Proteome of sham-irradiated human NCI-H23 lung adenocarcinoma cells at 0 h (1 to 267 of 8552)

NCI-H23 is a human lung adenocarcinoma cell line that the study describes as deficient in ATM, the kinase that senses DNA double-strand breaks and starts the damage response. These cells were sham-treated (0 Gy) as controls in an irradiation time course and harvested right away. Whole-cell RIPA lysates were digested and measured by label-free data-independent acquisition mass spectrometry.

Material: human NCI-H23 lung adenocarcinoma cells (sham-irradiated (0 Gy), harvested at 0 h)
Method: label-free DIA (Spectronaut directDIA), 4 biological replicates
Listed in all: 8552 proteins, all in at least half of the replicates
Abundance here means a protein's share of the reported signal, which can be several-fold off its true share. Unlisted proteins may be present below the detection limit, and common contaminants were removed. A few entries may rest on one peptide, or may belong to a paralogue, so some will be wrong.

1. GAPDH – Glyceraldehyde-3-phosphate dehydrogenase — 4.7%
2. ACTB – Actin, cytoplasmic 1 — 2.7%
3. H2BC12/H2BC5/H2BC4/… – Histone H2B type 1-K — 1.8%
4. H4C1 – Histone H4 — 1.6%
5. ATP5F1A – ATP synthase F(1) complex subunit alpha, mitochondrial — 1.4%
6. HSPD1 – 60 kDa heat shock protein, mitochondrial — 1%
7. LRPPRC – Leucine-rich PPR motif-containing protein, mitochondrial — 0.74%
8. SLC25A4 – ADP/ATP translocase 1 — 0.73%
9. PRDX1 – Peroxiredoxin-1 — 0.72%
10. ALDOA – Fructose-bisphosphate aldolase A — 0.7%
11. HSPA5 – Endoplasmic reticulum chaperone BiP — 0.59%
12. EFTUD2 – 116 kDa U5 small nuclear ribonucleoprotein component — 0.54%
13. LDHA – L-lactate dehydrogenase A chain — 0.52%
14. ATP5F1B – ATP synthase F(1) complex subunit beta, mitochondrial — 0.49%
15. H1-4 – Histone H1.4 — 0.47%
16. PHB2 – Prohibitin-2 — 0.47%
17. HSPA9 – Stress-70 protein, mitochondrial — 0.47%
18. PPIB – Peptidyl-prolyl cis-trans isomerase B — 0.41%
19. HSPE1 – 10 kDa heat shock protein, mitochondrial — 0.4%
20. MDH2 – Malate dehydrogenase, mitochondrial — 0.4%
21. EEF1A1 – Elongation factor 1-alpha 1 — 0.39%
22. EEF2 – Elongation factor 2 — 0.39%
23. KRT18 – Keratin, type I cytoskeletal 18 — 0.38%
24. HSP90AB1 – Heat shock protein HSP 90-beta — 0.37%
25. HSPA8 – Heat shock cognate 71 kDa protein — 0.37%
26. VIM – Vimentin — 0.37%
27. KRT8 – Keratin, type II cytoskeletal 8 — 0.35%
28. SLC25A5 – ADP/ATP translocase 2 — 0.35%
29. ANXA2 – Annexin A2 — 0.33%
30. S100A11 – Protein S100-A11 — 0.32%
31. TAGLN2 – Transgelin-2 — 0.32%
32. LMNA – Prelamin-A/C — 0.31%
33. HSP90B1 – Endoplasmin — 0.31%
34. TUBB4B – Tubulin beta-4B chain — 0.29%
35. SHMT2 – Serine hydroxymethyltransferase, mitochondrial — 0.29%
36. PHB1 – Prohibitin 1 — 0.29%
37. RPS4X – Small ribosomal subunit protein eS4, X isoform — 0.29%
38. HNRNPA2B1 – Heterogeneous nuclear ribonucleoproteins A2/B1 — 0.28%
39. TPI1 – Triosephosphate isomerase — 0.28%
40. CS – Citrate synthase, mitochondrial — 0.26%
41. TUFM – Elongation factor Tu, mitochondrial — 0.26%
42. VDAC2 – Non-selective voltage-gated ion channel VDAC2 — 0.26%
43. NCL – Nucleolin — 0.25%
44. SRSF3 – Serine/arginine-rich splicing factor 3 — 0.24%
45. HNRNPC – Heterogeneous nuclear ribonucleoprotein C — 0.24%
46. EEF1G – Elongation factor 1-gamma — 0.22%
47. RPS9 – Small ribosomal subunit protein uS4 — 0.22%
48. RAB7A – Ras-related protein Rab-7a — 0.22%
49. HSP90AA1 – Heat shock protein HSP 90-alpha — 0.22%
50. RPS3A – Small ribosomal subunit protein eS1 — 0.22%
51. H2AC4/H2AC25 – Histone H2A type 1-B/E — 0.22%
52. SLIRP – SRA stem-loop-interacting RNA-binding protein, mitochondrial — 0.21%
53. HNRNPU – Heterogeneous nuclear ribonucleoprotein U — 0.21%
54. RDX – Radixin — 0.21%
55. PDIA6 – Protein disulfide-isomerase A6 — 0.21%
56. ACTBL2 – Beta-actin-like protein 2 — 0.2%
57. RPL13 – Large ribosomal subunit protein eL13 — 0.2%
58. RPL12 – Large ribosomal subunit protein uL11 — 0.2%
59. PDIA3 – Protein disulfide-isomerase A3 — 0.2%
60. STOML2 – Stomatin-like protein 2, mitochondrial — 0.19%
61. NONO – Non-POU domain-containing octamer-binding protein — 0.19%
62. RAN – GTP-binding nuclear protein Ran — 0.19%
63. TPM1 – Tropomyosin alpha-1 chain — 0.18%
64. RPS16 – Small ribosomal subunit protein uS9 — 0.18%
65. EIF4A3 – Eukaryotic initiation factor 4A-III — 0.18%
66. RPS13 – Small ribosomal subunit protein uS15 — 0.18%
67. PA2G4 – Proliferation-associated protein 2G4 — 0.18%
68. ATP5F1C – ATP synthase F(1) complex subunit gamma, mitochondrial — 0.18%
69. LDHB – L-lactate dehydrogenase B chain — 0.18%
70. ENO1 – Alpha-enolase — 0.18%
71. PFN1 – Profilin-1 — 0.17%
72. PCBP1 – Poly(rC)-binding protein 1 — 0.17%
73. SLC25A3 – Solute carrier family 25 member 3 — 0.17%
74. RPL4 – Large ribosomal subunit protein uL4 — 0.17%
75. RPS3 – Small ribosomal subunit protein uS3 — 0.17%
76. RPL8 – Large ribosomal subunit protein uL2 — 0.17%
77. GOT2 – Aspartate aminotransferase, mitochondrial — 0.17%
78. 1 — 0.17%
79. ANXA5 – Annexin A5 — 0.17%
80. VDAC1 – Non-selective voltage-gated ion channel VDAC1 — 0.16%
81. H1-5 – Histone H1.5 — 0.16%
82. DDX5 – Probable ATP-dependent RNA helicase DDX5 — 0.16%
83. KHSRP – Far upstream element-binding protein 2 — 0.16%
84. PRKDC – DNA-dependent protein kinase catalytic subunit — 0.16%
85. HNRNPM – Heterogeneous nuclear ribonucleoprotein M — 0.16%
86. EEF1D – Elongation factor 1-delta — 0.15%
87. RAP1B – Ras-related protein Rap-1b — 0.15%
88. RPL10A – Large ribosomal subunit protein uL1 — 0.15%
89. PRDX3 – Thioredoxin-dependent peroxide reductase, mitochondrial — 0.15%
90. TMPO – Lamina-associated polypeptide 2, isoforms beta/gamma — 0.15%
91. RPL14 – Large ribosomal subunit protein eL14 — 0.15%
92. GANAB – Neutral alpha-glucosidase AB — 0.15%
93. RPL23 – Large ribosomal subunit protein uL14 — 0.15%
94. HADHB – Trifunctional enzyme subunit beta, mitochondrial — 0.15%
95. DLD – Dihydrolipoyl dehydrogenase, mitochondrial — 0.15%
96. RPL23A – Large ribosomal subunit protein uL23 — 0.15%
97. AHNAK – Neuroblast differentiation-associated protein AHNAK — 0.15%
98. FLNA – Filamin-A — 0.15%
99. PNPT1 – Polyribonucleotide nucleotidyltransferase 1, mitochondrial — 0.14%
100. BSG – Basigin — 0.14%
101. RPL7A – Large ribosomal subunit protein eL8 — 0.14%
102. RPLP2 – Large ribosomal subunit protein P2 — 0.14%
103. RPS14 – Small ribosomal subunit protein uS11 — 0.14%
104. FUBP1 – Far upstream element-binding protein 1 — 0.14%
105. PDIA4 – Protein disulfide-isomerase A4 — 0.14%
106. ENO2 – Gamma-enolase — 0.14%
107. COX4I1 – Cytochrome c oxidase subunit 4 isoform 1, mitochondrial — 0.14%
108. GNB2 – Guanine nucleotide-binding protein G(I)/G(S)/G(T) subunit beta-2 — 0.13%
109. CNN2 – Calponin-2 — 0.13%
110. RPS19 – Small ribosomal subunit protein eS19 — 0.13%
111. RPL22 – Large ribosomal subunit protein eL22 — 0.13%
112. RPL18 – Large ribosomal subunit protein eL18 — 0.13%
113. ATP2A2 – Sarcoplasmic/endoplasmic reticulum calcium ATPase 2 — 0.13%
114. HNRNPK – Heterogeneous nuclear ribonucleoprotein K — 0.13%
115. RPL7 – Large ribosomal subunit protein uL30 — 0.13%
116. SNRPD2 – Small nuclear ribonucleoprotein Sm D2 — 0.13%
117. RPL26 – Large ribosomal subunit protein uL24 — 0.13%
118. CLIC1 – Chloride intracellular channel protein 1 — 0.13%
119. NPM1 – Nucleophosmin — 0.13%
120. SFPQ – Splicing factor, proline- and glutamine-rich — 0.12%
121. SSBP1 – Single-stranded DNA-binding protein, mitochondrial — 0.12%
122. VCP – Transitional endoplasmic reticulum ATPase — 0.12%
123. TAF15 – TATA-binding protein-associated factor 2N — 0.12%
124. MYH9 – Myosin-9 — 0.12%
125. RPL13A – Large ribosomal subunit protein uL13 — 0.12%
126. XRCC6 – X-ray repair cross-complementing protein 6 — 0.12%
127. CCT4 – T-complex protein 1 subunit delta — 0.12%
128. BCAP31 – B-cell receptor-associated protein 31 — 0.12%
129. DHX9 – ATP-dependent RNA helicase A — 0.12%
130. RPS12 – Small ribosomal subunit protein eS12 — 0.12%
131. CANX – Calnexin — 0.12%
132. HYOU1 – Hypoxia up-regulated protein 1 — 0.12%
133. PCBP2 – Poly(rC)-binding protein 2 — 0.12%
134. RAC1 – Ras-related C3 botulinum toxin substrate 1 — 0.11%
135. YWHAZ – 14-3-3 protein zeta/delta — 0.11%
136. RPS25 – Small ribosomal subunit protein eS25 — 0.11%
137. FUS – RNA-binding protein FUS — 0.11%
138. RPN1 – Dolichyl-diphosphooligosaccharide--protein glycosyltransferase subunit 1 — 0.11%
139. TUBB – Tubulin beta chain — 0.11%
140. PABPC1 – Polyadenylate-binding protein 1 — 0.11%
141. IMMT – MICOS complex subunit MIC60 — 0.11%
142. RPS2 – Small ribosomal subunit protein uS5 — 0.11%
143. TRAP1 – Heat shock protein 75 kDa, mitochondrial — 0.11%
144. RPL31 – Large ribosomal subunit protein eL31 — 0.11%
145. HNRNPR – Heterogeneous nuclear ribonucleoprotein R — 0.11%
146. KHDRBS1 – KH domain-containing, RNA-binding, signal transduction-associated protein 1 — 0.11%
147. PKM – Pyruvate kinase PKM — 0.11%
148. ARPC4 – Actin-related protein 2/3 complex subunit 4 — 0.11%
149. P4HB – Protein disulfide-isomerase — 0.11%
150. ILF3 – Interleukin enhancer-binding factor 3 — 0.11%
151. GSTP1 – Glutathione S-transferase P — 0.11%
152. AK2 – Adenylate kinase 2, mitochondrial — 0.11%
153. MTHFD1 – C-1-tetrahydrofolate synthase, cytoplasmic — 0.11%
154. ATP5PD – ATP synthase peripheral stalk subunit d, mitochondrial — 0.11%
155. NME2 – Nucleoside diphosphate kinase B — 0.11%
156. HNRNPL – Heterogeneous nuclear ribonucleoprotein L — 0.11%
157. ITGB1 – Integrin beta-1 — 0.11%
158. ILF2 – Interleukin enhancer-binding factor 2 — 0.11%
159. VAPA – Vesicle-associated membrane protein-associated protein A — 0.11%
160. LGALS1 – Galectin-1 — 0.11%
161. TXNDC5 – Thioredoxin domain-containing protein 5 — 0.11%
162. RPL19 – Large ribosomal subunit protein eL19 — 0.11%
163. EIF4A1 – Eukaryotic initiation factor 4A-I — 0.1%
164. COX5B – Cytochrome c oxidase subunit 5B, mitochondrial — 0.1%
165. FUBP3 – Far upstream element-binding protein 3 — 0.1%
166. RPS8 – Small ribosomal subunit protein eS8 — 0.1%
167. RPS18 – Small ribosomal subunit protein uS13 — 0.1%
168. MYL6 – Myosin light polypeptide 6 — 0.1%
169. RPL6 – Large ribosomal subunit protein eL6 — 0.1%
170. ANXA1 – Annexin A1 — 0.1%
171. CTTN – Src substrate cortactin — 0.1%
172. AIFM1 – Apoptosis-inducing factor 1, mitochondrial — 0.1%
173. ETFB – Electron transfer flavoprotein subunit beta — 0.1%
174. HSPA1A/HSPA1B – Heat shock 70 kDa protein 1A — 0.1%
175. ATP1A1 – Sodium/potassium-transporting ATPase subunit alpha-1 — 0.1%
176. ABCB6 – ATP-binding cassette sub-family B member 6 — 0.1%
177. RPS15A – Small ribosomal subunit protein uS8 — 0.1%
178. PTBP1 – Polypyrimidine tract-binding protein 1 — 0.099%
179. HNRNPH1 – Heterogeneous nuclear ribonucleoprotein H — 0.099%
180. MTHFD1L – Monofunctional C1-tetrahydrofolate synthase, mitochondrial — 0.098%
181. CALU – Calumenin — 0.098%
182. RPSA – Small ribosomal subunit protein uS2 — 0.098%
183. MSN – Moesin — 0.097%
184. RPL30 – Large ribosomal subunit protein eL30 — 0.097%
185. EIF5A – Eukaryotic translation initiation factor 5A-1 — 0.097%
186. RPS11 – Small ribosomal subunit protein uS17 — 0.096%
187. RPL3 – Large ribosomal subunit protein uL3 — 0.096%
188. CHCHD3 – MICOS complex subunit MIC19 — 0.095%
189. CYCS – Cytochrome c — 0.095%
190. ATP5PO – ATP synthase peripheral stalk subunit OSCP, mitochondrial — 0.095%
191. RPS5 – Small ribosomal subunit protein uS7 — 0.094%
192. SND1 – Staphylococcal nuclease domain-containing protein 1 — 0.094%
193. RAB11B – Ras-related protein Rab-11B — 0.093%
194. ACADVL – Very long-chain specific acyl-CoA dehydrogenase, mitochondrial — 0.093%
195. LRRC59 – Leucine-rich repeat-containing protein 59 — 0.093%
196. DDX39B – Spliceosome RNA helicase DDX39B — 0.093%
197. DLST – Dihydrolipoyllysine-residue succinyltransferase component of 2-oxoglutarate dehydrogenase complex, mitochondrial — 0.093%
198. TXN – Thioredoxin — 0.092%
199. RCC1 – Regulator of chromosome condensation — 0.091%
200. HSPA1L – Heat shock 70 kDa protein 1-like — 0.091%
201. VAV3 – Vav guanine nucleotide exchange factor 3 — 0.091%
202. RPLP0 – Large ribosomal subunit protein uL10 — 0.09%
203. SRSF7 – Serine/arginine-rich splicing factor 7 — 0.09%
204. CALR – Calreticulin — 0.089%
205. PGRMC1 – Membrane-associated progesterone receptor component 1 — 0.089%
206. NMES1 – Normal mucosa of esophagus-specific gene 1 protein — 0.088%
207. SERPINH1 – Serpin H1 — 0.088%
208. CCT2 – T-complex protein 1 subunit beta — 0.087%
209. RAB5C – Ras-related protein Rab-5C — 0.086%
210. RPL10 – Large ribosomal subunit protein uL16 — 0.086%
211. PLP2 – Proteolipid protein 2 — 0.086%
212. RPL24 – Large ribosomal subunit protein eL24 — 0.085%
213. ATP5PB – ATP synthase peripheral stalk subunit b, mitochondrial — 0.085%
214. RPL28 – Large ribosomal subunit protein eL28 — 0.085%
215. PARK7 – Parkinson disease protein 7 — 0.085%
216. RPS28 – Small ribosomal subunit protein eS28 — 0.085%
217. PGK1 – Phosphoglycerate kinase 1 — 0.085%
218. GRPEL1 – GrpE protein homolog 1, mitochondrial — 0.084%
219. TFRC – Transferrin receptor protein 1 — 0.084%
220. RAB1A – Ras-related protein Rab-1A — 0.083%
221. ATP5ME – ATP synthase F(0) complex subunit e, mitochondrial — 0.083%
222. H0YHG0 – DnaJ homolog subfamily C member 14 — 0.083%
223. SRSF6 – Serine/arginine-rich splicing factor 6 — 0.082%
224. OAT – Ornithine aminotransferase, mitochondrial — 0.082%
225. COX5A – Cytochrome c oxidase subunit 5A, mitochondrial — 0.082%
226. H2AZ1/H2AZ2 – Histone H2A.Z — 0.081%
227. RACK1 – Small ribosomal subunit protein RACK1 — 0.08%
228. TPM3 – Tropomyosin alpha-3 chain — 0.078%
229. CCT3 – T-complex protein 1 subunit gamma — 0.078%
230. PDHB – Pyruvate dehydrogenase E1 component subunit beta, mitochondrial — 0.078%
231. HADHA – Trifunctional enzyme subunit alpha, mitochondrial — 0.077%
232. RPS21 – Small ribosomal subunit protein eS21 — 0.077%
233. PRDX6 – Peroxiredoxin-6 — 0.077%
234. TUBA1A – Tubulin alpha-1A chain — 0.076%
235. DDOST – Dolichyl-diphosphooligosaccharide--protein glycosyltransferase 48 kDa subunit — 0.076%
236. SLC25A11 – Mitochondrial 2-oxoglutarate/malate carrier protein — 0.075%
237. ATAD3A – ATPase family AAA domain-containing protein 3A — 0.075%
238. VIRMA – Protein virilizer homolog — 0.075%
239. PAICS – Bifunctional phosphoribosylaminoimidazole carboxylase/phosphoribosylaminoimidazole succinocarboxamide synthetase — 0.074%
240. TOMM70 – Mitochondrial import receptor subunit TOM70 — 0.074%
241. FAU – Ubiquitin-like FUBI-ribosomal protein eS30 fusion protein — 0.074%
242. SLC25A12 – Electrogenic aspartate/glutamate antiporter SLC25A12, mitochondrial — 0.073%
243. ATP5MK – ATP synthase F(0) complex subunit k, mitochondrial — 0.073%
244. TKT – Transketolase — 0.073%
245. ZYX – Zyxin — 0.072%
246. CCT7 – T-complex protein 1 subunit eta — 0.072%
247. ACTN1 – Alpha-actinin-1 — 0.071%
248. BASP1 – Brain acid soluble protein 1 — 0.071%
249. ICAM1 – Intercellular adhesion molecule 1 — 0.071%
250. H1-0 – Histone H1.0 — 0.071%
251. DLAT – Dihydrolipoyllysine-residue acetyltransferase component of pyruvate dehydrogenase complex, mitochondrial — 0.07%
252. EZR – Ezrin — 0.07%
253. YWHAE – 14-3-3 protein epsilon — 0.069%
254. RPL34 – Large ribosomal subunit protein eL34 — 0.069%
255. RPL9 – Large ribosomal subunit protein uL6 — 0.068%
256. HSD17B10 – 3-hydroxyacyl-CoA dehydrogenase type-2 — 0.067%
257. NQO1 – NAD(P)H dehydrogenase [quinone] 1 — 0.066%
258. RPL17 – Large ribosomal subunit protein uL22 — 0.065%
259. XRCC5 – X-ray repair cross-complementing protein 5 — 0.065%
260. CCT5 – T-complex protein 1 subunit epsilon — 0.065%
261. TMX1 – Thioredoxin-related transmembrane protein 1 — 0.065%
262. ERP29 – Endoplasmic reticulum resident protein 29 — 0.064%
263. RALY – RNA-binding protein Raly — 0.064%
264. CTSD – Cathepsin D — 0.064%
265. LMNB2 – Lamin-B2 — 0.064%
266. CLTC – Clathrin heavy chain 1 — 0.064%
267. TMCO1 – Calcium load-activated calcium channel — 0.063%

Glycolytic enzymes (GAPDH, ALDOA, LDHA, TPI1), cytoplasmic actin, core histones and mitochondrial proteins such as ATP synthase and HSPD1 lead the list, as expected for a proliferating carcinoma line. Both vimentin and the simple-epithelial keratins KRT8 and KRT18 are among the abundant proteins.